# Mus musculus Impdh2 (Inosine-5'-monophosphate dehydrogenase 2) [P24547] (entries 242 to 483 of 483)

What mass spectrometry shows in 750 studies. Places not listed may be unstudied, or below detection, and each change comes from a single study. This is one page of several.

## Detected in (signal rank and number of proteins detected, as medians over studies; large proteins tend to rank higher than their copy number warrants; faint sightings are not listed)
• cortical GFP-negative cells — #1600 of 4700 (1 study)
• inhibitory forebrain neurons — #1400 of 3800 (1 study)
• colon epithelial cells — #1800 of 5800 (4 studies, 180 to 2200)
• microglia — #1700 of 5200 (9 studies, middle half 1400 to 2300)
• colon enterocytes — #920 of 1500 (1 study)
• subcutaneous white adipose tissue — #1900 of 6100 (3 studies, 1500 to 2300)
• forebrain excitatory neurons — #1600 of 4700 (1 study)
• gonadal white adipocytes — #2100 of 7600 (1 study)
• intestine — #1900 of 6000 (4 studies, 840 to 3800)
• alveolar type 2 cells — #1500 of 3700 (1 study)
• cecum — #1600 of 4200 (1 study)
• mast cells — #2000 of 6600 (1 study)
• kidney — #1800 of 5500 (22 studies, middle half 1500 to 1900)
• visceral adipose tissue — #2000 of 6300 (2 studies, 1900 to 2100)
• muscle — #1500 of 3500 (2 studies, 1300 to 1700)
• cochlea — #980 of 1500 (1 study)
• soleus muscle — #1800 of 4900 (4 studies, 1400 to 2100)
• brain — #1900 of 5300 (40 studies, middle half 1600 to 2300)
• blood plasma — #1100 of 1700 (2 studies, 680 to 1500)
• tibialis anterior muscle — #1200 of 2000 (3 studies, 1100 to 1200)
• bone marrow-derived dendritic cells — #1400 of 2900 (2 studies, 1100 to 1700)
• Hoxb8-derived neutrophils — #1600 of 3900 (1 study)
• kidney abscess (Mus musculus with Staphylococcus aureus) — #1200 of 2100 (1 study)
• mesangial cells — #1600 of 3500 (1 study)
• thoracic aorta — #2400 of 7900 (1 study)
• spinal cord — #1500 of 3300 (5 studies, 1100 to 2200)
• glomerular endothelial cells — #1700 of 4000 (1 study)
• cardiomyocytes — #2100 of 5800 (2 studies, 1600 to 2500)
• blood myeloid cells — #2100 of 6000 (1 study)
• striatum — #2100 of 5700 (7 studies, 1400 to 2200)
• blood basophils — #1700 of 3700 (1 study)
• dorsal root ganglion — #2400 of 7900 (3 studies, 2100 to 2400)
• cerebellum — #2100 of 6000 (7 studies, 1100 to 2700)
• cortico-hippocampal neurons — #1700 of 3800 (1 study)
• ventral tegmental area — #1600 of 3200 (1 study)
• subcutaneous adipose tissue — #2200 of 6200 (2 studies, 2100 to 2300)
• KP-1 cells — #1700 of 3600 (1 study)
• prostate — #1600 of 3100 (2 studies, 1400 to 1700)
• pulmonary artery smooth muscle cells — #1300 of 2200 (1 study)
• heart — #1900 of 4400 (23 studies, middle half 1400 to 2300)
• olfactory bulb — #1700 of 3600 (3 studies, 1700 to 2100)
• epididymal white adipose tissue — #2000 of 4800 (5 studies, 1100 to 2400)
• right ventricle — #2000 of 4900 (3 studies, 1400 to 2300)
• kidney glomerulus — #2700 of 8800 (1 study)
• calvarial osteoblasts — #2000 of 4800 (1 study)
• left ventricle — #2000 of 4900 (4 studies, 1300 to 2400)
• triceps brachii muscle — #1300 of 2000 (1 study)
• cerebral cortex — #2100 of 5000 (13 studies, middle half 1800 to 2300)
• abscess interface (Mus musculus with Staphylococcus aureus) — #1400 of 2200 (1 study)
• hippocampus — #2100 of 4900 (28 studies, middle half 1900 to 2400)
• frontal cortex — #2200 of 5400 (2 studies, 1800 to 2500)
• brain endothelial cells — #1900 of 4300 (5 studies, 730 to 2700)
• brown adipose tissue — #2200 of 5400 (4 studies, 880 to 3500)
• hypothalamus — #2300 of 6200 (6 studies, 1400 to 3300)
• kidney (Mus musculus with Mouse kidney parvovirus) — #1400 of 2100 (1 study)
• saliva — #1600 of 2700 (1 study)
• cerebrospinal fluid — #1600 of 2800 (1 study)
• Purkinje cells — #1600 of 2600 (1 study)
• brainstem — #2200 of 5000 (2 studies, 1900 to 2500)
• sciatic nerve — #2400 of 5500 (6 studies, 1900 to 2800)
• colon epithelium (Mus musculus with Citrobacter rodentium) — #2600 of 6300 (1 study)
• tendon — #2000 of 3600 (1 study)
• bone marrow-derived dendritic cells (Mus musculus with Murine coronavirus) — #1600 of 2600 (1 study)
• prefrontal cortex — #2400 of 5600 (4 studies, 2000 to 3200)
• dentate gyrus — #2000 of 3800 (2 studies, 1000 to 3000)
• kidney tubules — #2600 of 6100 (2 studies, 2400 to 2800)
• aorta — #2200 of 4400 (3 studies, 1500 to 2400)
• mixed forebrain culture — #1900 of 3300 (1 study)
• glomerulus — #2200 of 4200 (5 studies, 1400 to 2900)
• sublingual gland — #2300 of 3900 (1 study)
• cortex — #2600 of 4200 (1 study)
• submandibular gland — #2500 of 3900 (1 study)
• circle of Willis — #2600 of 4000 (1 study)
• dentate gyrus granule cell layer — #2600 of 3700 (1 study)
• mammary xenograft tumor (Homo sapiens with Mus musculus) — #5000 of 8100 (1 study)

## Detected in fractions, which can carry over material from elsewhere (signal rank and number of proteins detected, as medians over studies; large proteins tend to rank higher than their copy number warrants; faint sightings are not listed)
• embryonic stem cells, cytosol — #93 of 3300 (1 study)
• stem cells, chromatin — #160 of 4300 (1 study)
• SCLC cells, extracellular vesicles — #120 of 2300 (1 study)
• embryonic fibroblasts, cytoplasm — #120 of 2000 (1 study)
• bone marrow, cytoplasm — #280 of 7300 (1 study)
• 4T1 cells, extracellular vesicles — #140 of 1100 (1 study)
• mesothelial cells, cytosol — #310 of 4200 (1 study)
• retina outer nuclear layer, outer nuclear layer — #290 of 3200 (1 study)
• MH-S cells, extracellular vesicles — #340 of 4300 (1 study)
• embryonic stem cells, ribosome pellet — #140 of 730 (1 study)
• retina photoreceptor segments, photoreceptor segments — #290 of 3000 (1 study)
• hepatic stellate cells, cytosol — #320 of 3100 (1 study)
• embryonic stem cells, nuclear extract — #340 of 2700 (1 study)
• C2C12 cells, cytoplasm — #570 of 6900 (1 study)
• embryonic stem cells, ribosome-associated proteins — #190 of 730 (1 study)
• primary myoblasts, cytoplasm — #430 of 3800 (1 study)
• epiblast stem cells, chromatin — #470 of 4000 (1 study)
• small intestinal epithelial cells, cytosol — #540 of 4900 (1 study)
• cytotoxic T cells, culture medium — #250 of 1000 (1 study)
• pancreas, soluble fraction — #530 of 4000 (1 study)
• neocortex, 80S ribosomes — #410 of 2200 (1 study)
• macrophages, ribosomes — #330 of 1400 (1 study)
• hepatic stellate cells, membranes — #560 of 3900 (1 study)
• T-cell blasts, T-cell immunological synaptosomes — #520 of 3300 (1 study)
• cancer-associated fibroblasts, culture medium — #540 of 3400 (1 study)
• induced regulatory T cells, cell surface — #450 of 2400 (1 study)
• J774 macrophages, light membranes — #540 of 3100 (1 study)
• cytotoxic T cells, extracellular vesicles — #320 of 1100 (2 studies, 170 to 460)
• embryonic fibroblasts, membranes — #610 of 3700 (1 study)
• brain endothelial cells, extracellular vesicles — #730 of 4900 (1 study)
• gastrocnemius muscle, soluble fraction — #730 of 4300 (1 study)
• pachytene/diplotene/diakinesis spermatocytes, chromatin — #520 of 2000 (1 study)
• E0771 LM2 cells, plasma membrane — #680 of 3300 (1 study)
• embryonic stem cells, nucleus — #870 of 5400 (2 studies, 470 to 1300)
• liver, post-nuclear supernatant — #750 of 3800 (1 study)
• pancreatic cancer cells, culture medium — #640 of 2800 (1 study)
• T-cell blasts, exosomes — #700 of 3100 (1 study)
• brain microvessels, microvascular fragments — #1300 of 9100 (1 study)
• retina, membranes — #900 of 4200 (1 study)
• early differentiated embryonic stem cells, chromatin — #970 of 4200 (1 study)
• bone marrow neutrophils, neutrophil extracellular traps — #1100 of 4600 (1 study)
• small intestinal epithelial cells, membranes — #1400 of 6400 (1 study)
• bone marrow neutrophils, neutrophil extracellular traps (Mus musculus with SFTS virus) — #1200 of 4200 (1 study)
• bone marrow, membranes — #1700 of 8500 (1 study)
• cortical neuron neurites, neurites — #1300 of 4500 (1 study)
• hippocampus, cytosol — #1800 of 7800 (1 study)
• pluripotent stem cells, chromatin — #1600 of 5600 (1 study)
• liver, cytoplasm — #1700 of 6600 (1 study)
• cerebral cortex, synaptoneurosomes — #2000 of 8600 (1 study)
• cerebral cortex, cytosol — #2000 of 8200 (1 study)
• lung, nuclear extract — #2100 of 7400 (1 study)

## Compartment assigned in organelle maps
• cytosol — RAW264.7 cells
• cytoplasm — liver

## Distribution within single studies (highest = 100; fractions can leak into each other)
• morula 100, blastocyst 85, 8-cell embryo 44, 4-cell embryo 38, down to 2-cell embryo 21
• thymus 100, spleen 31, lung 3, kidney 1
• morula 100, blastocyst 73, 8-cell embryo 63, 4-cell embryo 29, down to MII oocytes 22
• skeletal muscle 100, muscle-tendon junction 75, tendon 40
• BV-2 cells 100, cultured microglia 15, microglia 9
• liver 100, kidney 72, brain 56
• bone marrow 100, spleen 95, small intestine 36, large intestine 34, down to kidney 17
• paw skin 100, dorsal spinal cord 56, dorsal root ganglion 37, sciatic nerve 26
• fractions of neural stem cells: cytosol 100, whole 46, nucleus 8
• fractions of 4T1 cells: large extracellular vesicles 100, blebbisomes 64, 2800 g pellet 55, small extracellular vesicles 49, down to motile vesicles 23

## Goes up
• low-quality vs standard-quality feeder layer, medium at 6 h, in conditioned medium of lethally irradiated mouse 3T3-J2 fibroblast feeder cells: 3.4x (n=3)
• 8-cell embryo vs 4-cell embryo, in 8-cell embryos from C57BL/6J female x PWK/PhJ male mice vs 4-cell embryos from C57BL/6J female x PWK/PhJ male mice: 4.7x (n=2)
• 8-cell embryo vs 4-cell embryo, in mouse oocytes and preimplantation embryos: 2.1x (n=3)
• LPS + IL-4 stimulation vs naive, in primary B cells from mouse lymph nodes, activated in culture: 4.9x (n=3)
• activated vs naive, in primary B cells from mouse lymph nodes: 6x (n=3)
• LPS and IL-4 (24 h) vs naive, in CD19+ B cells sorted from lymph nodes of adult C57BL/6 mice: 3.9x (n=3)
• anti-CD40 (40 h) vs naive, in B cells purified from lymph nodes of adult C57BL/6 mice: 2.1x (n=3)
• anti-CD40 + IL-4 (40 h) vs naive, in B cells purified from lymph nodes of adult C57BL/6 mice: 3.1x (n=3)
• anti-IgM (40 h) vs naive, in B cells purified from lymph nodes of adult C57BL/6 mice: 4.7x (n=3)
• anti-IgM + anti-CD40 (40 h) vs naive, in B cells purified from lymph nodes of adult C57BL/6 mice: 5.6x (n=3); this study has 2 more such comparisons
• blastocyst vs full-grown oocyte, in blastocysts from C57BL/6J female x PWK/PhJ male mice, cultured in vitro from 8-cell embryos vs full-grown oocytes of C57BL/6J female mice: 6.6x (n=2)
• Candida albicans infection (5 days) vs PBS injection, in flow-sorted bone marrow neutrophils of adult mice: 2.2x (n=3)
• high-fat diet vs normal chow diet, in interscapular brown adipose tissue of mice: 1.8x (n=4)
• 24 h anti-CD3/CD28 activation vs resting, wild type, in naive CD4 T cells sorted from lymph nodes of mice: 2x (n=3)
• CD3/CD28 stimulation for 48 h vs not stimulated, Foxk1 knockout, in CD8+ T cells from wild-type mice: 3.7x (n=4)
• wild-type C. rodentium-attached cells (6 dpi) vs uninfected, in EpCAM+ colonic epithelial cells sorted from distal colon of C57BL/6 mice: 1.4x (n=3)
• CRM12 C. rodentium-attached cells (6 dpi) vs uninfected, in EpCAM+ colonic epithelial cells sorted from distal colon of C57BL/6 mice: 1.4x (n=3)
• day 3 vs day 0 of reprogramming, wild-type, in mouse embryonic fibroblasts and early iPSC colonies during reprogramming with Yamanaka factors: 1.8x (n=3)
• day 3 vs day 0 of reprogramming, CYLD-deficient, in mouse embryonic fibroblasts and early iPSC colonies during reprogramming with Yamanaka factors: 2.1x (n=3)
• Yamanaka factor induction (i4F-NES) vs control, in cortex of E15.5 mouse embryos: 1.5x (n=4)
• 8 weeks high-fat diet vs 8 weeks regular chow, in epididymal visceral white adipose tissue of mice: 2.1x (n=5)
• 4 weeks high-fat diet then 4 weeks chow vs 8 weeks regular chow, in epididymal visceral white adipose tissue of mice: 1.8x (n=5)
• Bud23 knockout (Mck-Cre) vs Cre-negative littermate control, in hearts of 26-day-old Bud23 fl/fl mice: 1.5x (n=3)
• heterozygous Chchd10 mutant knock-in vs wild type, in heart tissue of mice: 1.5x (n=4)
• LPS (24 h) vs untreated, in MARCKS knockout cells, in immortalized mouse macrophages with CRISPR MARCKS knockout: 1.5x (n=3)
• wild-type Citrobacter rodentium infection vs uninfected, in intestinal epithelial cells isolated from the colon of mice: 1.7x (n=2)
• ischemia-reperfusion injury vs sham, both on control diet, in kidney of male mice: 1.6x (n=3)
• MYC-driven hepatocellular carcinoma (MYC on) vs normal liver (MYC off), in liver of LAP-tTA/tetO-MYC mice: 4.9x (n=9)
• partial hepatectomy vs control, in liver of mice: 1.7x (n=7)
• morula vs 8-cell embryo, in mouse oocytes and pre-implantation embryos, zona pellucida removed: 2.2x (n=2)
• morula vs 8-cell embryo, in mouse oocytes and preimplantation embryos: 1.5x (n=3)
• 24 h activation with anti-CD3/CD28 vs resting, young mice, in naive CD4+ T cells purified from spleens of mice: 3.1x (n=3)
• valinomycin vs vehicle, in mouse NIH-3T3 fibroblasts: 1.6x (n=3)
• postnatal day 10 vs day 5, in oocytes isolated from mouse ovaries: 1.5x (n=6)
• RANKL vs no RANKL, both with M-CSF and arginine, in preosteoclasts derived from mouse bone marrow cells cultured with M-CSF: 1.6x (n=4)
• IFN-γ activation vs resting, in phagosomes isolated from RAW264.7 mouse macrophages: 4.4x (n=3)
• round spermatids vs late diplotene spermatocytes, in sorted male germ cells from mouse testis: 1.5x (n=3)
• old vs young, in back skin of mice: 1.5x (n=4)
• activated (CD11a-positive) vs control (CD11a-negative) CD4+ T cells, in wild-type mice, in flow-sorted splenic CD4+ T cells from Plasmodium chabaudi-infected mice at day 6 of infection: 1.8x (n=3)
• activated (CD11a-positive) vs control (CD11a-negative) CD4+ T cells, in P2rx7 knockout mice, in flow-sorted splenic CD4+ T cells from Plasmodium chabaudi-infected mice at day 6 of infection: 1.9x (n=3)

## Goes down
• trametinib plus nintedanib (3 days) vs untreated, in secreted proteins in concentrated culture supernatant of mouse 9091 pancreatic cancer cells: 2x (n=3)
• trametinib plus nintedanib (7 days) vs untreated, in secreted proteins in concentrated culture supernatant of mouse 9091 pancreatic cancer cells: 2.1x (n=3)
• Myc knockout vs control, in splenic follicular B cells from mice, sorted and activated in culture with anti-IgM and IL-4 for 24 h: 1.8x (n=3)
• MYCi361 vs untreated, both activated, in primary B cells from mouse lymph nodes: 1.6x (n=3)
• mTOR inhibitor (5 days) vs normal E4.5, in single pre-implantation mouse embryos: 1.7x (n=4)
• 4 weeks vs 1 week of age, in brain of C57BL/6J mice: 1.7x (n=9)
• pexidartinib (PLX3397) microglia depletion vs untreated control, in cerebrospinal fluid of 3-month-old C57BL/6J mice: 2x (n=9)
• C. rodentium-attached vs non-attached cells, wild-type infection at 6 dpi, in EpCAM+ colonic epithelial cells sorted from distal colon of C57BL/6 mice: 1.7x (n=3)
• ZNG1 mutant vs wild type, both with Beng50, in cultured mouse cells with mutant ZNG1 vs cultured mouse cells with wild-type ZNG1: 2.7x (n=4)
• CYLD-deficient vs wild-type, day 3 of reprogramming, in mouse embryonic fibroblasts and early iPSC colonies during reprogramming with Yamanaka factors: 1.6x (n=3)
• RAPIDASH eluate vs sucrose cushion pellet, in ribosome-associated proteins enriched by RAPIDASH from mouse E14 embryonic stem cells vs ribosome-containing sucrose cushion pellet from mouse E14 embryonic stem cells: 1.6x (n=3)
• day 4 neutrophils vs day 0 progenitors, control cells, in neutrophils differentiated from mouse Hoxb8 cells for 4 days vs mouse Hoxb8 cell-derived progenitors, before differentiation: 5.2x (n=3)
• high-fat diet-induced obesity vs chow-fed control, in inguinal white adipose tissue of adult male C57BL/6J mice: 1.6x (n=5)
• differentiated enterocyte-like state (Wnt inhibition with IWP-2) vs crypt-like state (Wnt stimulation with CHIR99021), in mini-gut organoids grown from mouse Lgr5+ intestinal stem cells in Matrigel: 4.1x (n=3)
• differentiated (Wnt inhibition, IWP-2) vs crypt-like (Wnt stimulation, CHIR99021), in mini-gut organoids grown in Matrigel from mouse Lgr5+ intestinal stem cells: 4.2x (n=3)
• 4-OHT-induced Cdk8 deletion (Cdk8/19 knockout) vs ethanol vehicle, in small intestinal organoids from VillinCreER T2 Cdk8 flox/flox Cdk19 knockout mice: 1.6x (n=3)
• NPLC0393 vs no NPLC0393, both with CCl4, in liver of male C57BL/6 mice: 1.4x (n=3)
• 32 °C vs 37 °C, both in 350 mOsm/l medium, in quiescent primary lung fibroblasts from mice, grown to confluence in culture: 1.6x (n=2)
• day 21 vs day 7 of osteogenic differentiation, in matrix vesicles isolated from extracellular matrix of MC3T3-E1 mouse osteoblast cultures: 1.6x (n=3)
• osmotic stress (sucrose 450 mosm/L, 24 h) vs control medium, both mock transfected, in mouse embryonic fibroblast (MEF) cells: 1.5x (n=5)
• osmotic stress (sucrose 450 mosm/L, 24 h) vs control medium, both Bpgm knockdown, in mouse embryonic fibroblast (MEF) cells: 1.6x (n=5)
• E15.5 vs E14, in neocortex lysate of CD-1 mice: 1.7x (n=3)
• P0 vs E17, in neocortex lysate of CD-1 mice: 1.6x (n=3)
• ERK inhibitor (24 h) vs DMSO, in primary myoblasts isolated from mouse gastrocnemius muscle and expanded in culture: 1.7x (n=3)
• AdipoR1 knockout vs wild type, in neural retina of mice: 1.6x (n=6)
• rd10 retinal degeneration vs wild type, in retinas of young adult C57BL/6J mice raised in the dark until P28 then in cyclic light: 1.8x (n=6)
• zygotene vs leptotene spermatocytes, in sorted male germ cells from mouse testis: 1.7x (n=3)
• 4 weeks vs 1 week of age, in spleen of C57BL/6J mice: 1.9x (n=10)
• 8 weeks vs 4 weeks of age, in spleen of C57BL/6J mice: 1.5x (n=10)

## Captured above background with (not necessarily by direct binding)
• anti-EZH2 pull-down vs IgG control, in immunoprecipitates from the cytoplasmic fraction of mouse B16 melanoma cells: 2.1x (n=3)
• Klf2 pull-down vs control pull-down, in nuclear extracts of mouse embryonic stem cells incubated with beads: 3.8x (n=2, technical repeats)
• EGFP-Fis1 pull-down vs EGFP-OMP25 pull-down, in anti-GFP pull-downs from mouse fibroblasts expressing EGFP-tagged bait: 7.1x (n=3)
• APEX2-CCNF biotinylation with biotin-phenol vs without biotin-phenol, in streptavidin pull-downs from mouse N2a cells stably expressing myc-APEX2-CCNF: 3.9x (n=3)
• Biotin-pd7SK pull-down vs scrambled Biotin-scr control, in streptavidin pull-downs with biotinylated RNA oligonucleotides from lysate of mouse NSC-34 cells: quantified only in 7SK pull-down (n=3)

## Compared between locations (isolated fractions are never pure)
• big EVs vs small EVs, in Mus musculus 4T1 cells: 7.1x higher (n=3)
• MoVes vs small EVs, in extracellular vesicles from mouse 4T1 breast cancer cells: 1.9x lower (n=3)
• MoVes vs large EVs, in extracellular vesicles from mouse 4T1 breast cancer cells: 5.2x lower (n=3)
• isolated brain endothelial cells vs full brain tissue, in Mus musculus: 2.5x higher (n=4)
• secretory progenitors and deep crypt secretory cells vs stem cells, in Mus musculus: 2.6x lower (n=3)
• dorsal spinal cord vs dorsal root ganglia, in Mus musculus: 1.5x higher (n=6)
• nuclear extract vs cytosolic fraction, in fractions of E14 mouse embryonic stem cells: 4.7x lower (n=2)
• kidney vs liver, ZT4, in Mus musculus nuclear extract: 1.7x lower (n=3)
• liver vs brain, in Mus musculus: 1.6x higher (n=2)
• liver vs brain, in Mus musculus: 1.8x higher (n=2)
• lung vs liver, ZT7, in Mus musculus nuclear extract: 2x higher (n=3)
• nucleus vs whole cell input, in mouse neural stem cells: 6.2x lower (n=4)
• nucleus vs cytosol, in mouse neural stem cells: 13x lower (n=4)
• pDC vs cDC1, in Mus musculus: 2.1x lower (n=4)
• preCFU-E vs preMegE, both wild type, in Mus musculus: 2.3x higher (n=3)
• epithelial cell-enriched fraction vs whole jejunum tissue, in Mus musculus: 1.6x lower (n=9)
• TIS vs parental cell lysate, in Mus musculus T-cell blasts: 2.3x lower (n=3)
• exosomes vs parental cell lysate, in Mus musculus T-cell blasts: 2.3x lower (n=3)
• tendon vs central muscle, in soleus muscle of mice, dissected into parts: 2.7x lower (n=4)
• tendon vs muscle-tendon junction, in soleus muscle of mice, dissected into parts: 2x lower (n=4)
• thymus vs spleen, in Mus musculus: 2.8x higher (n=3)

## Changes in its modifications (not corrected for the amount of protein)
• S122 phosphorylation (P24547): HBSS starvation (1 h) vs fed DMEM, in ULK1-re-expressing cells, in ULK1/ULK2 double knockout mouse embryonic fibroblasts: 1.6x higher (n=5)
• S159 phosphorylation (P24547): JAK2 V617F vs wild-type JAK2, both untreated, in mouse Ba/F3 pro-B cells expressing JAK2: 2.6x lower (n=4)
• S159 phosphorylation (P24547): Ybx1 shRNA knockdown vs non-targeting shRNA, in mouse Ba/F3 pro-B cells expressing JAK2 V617F: 1.9x lower (n=4)
• S159 phosphorylation (P24547): quizartinib (24 h) vs untreated, in mouse Ba/F3 cells expressing FLT3-ITD with the insertion in the juxtamembrane domain: 2.1x higher (n=4)
• S160 phosphorylation (P24547): HBSS starvation (1 h) vs fed DMEM, in ULK1-re-expressing cells, in ULK1/ULK2 double knockout mouse embryonic fibroblasts: 1.7x higher (n=5)
• S416 phosphorylation (P24547): dexamethasone vs untreated, both unstimulated, in mouse 3T3-L1 adipocytes differentiated in culture: 3x lower (n=4)
• S416 phosphorylation (P24547): JAK2 V617F vs wild-type JAK2, both untreated, in mouse Ba/F3 pro-B cells expressing JAK2: 3.5x lower (n=4)
• Y400 phosphorylation (P24547): full-length Fgfr2 overexpression vs GFP, in mouse NMuMG mammary epithelial cells stably expressing the indicated construct: quantified only in Fgfr2-FL (n=4)
• Y400 phosphorylation (P24547): Fgfr2 lacking exon 18 overexpression vs GFP, in mouse NMuMG mammary epithelial cells stably expressing the indicated construct: quantified only in Fgfr2-dE18 (n=4)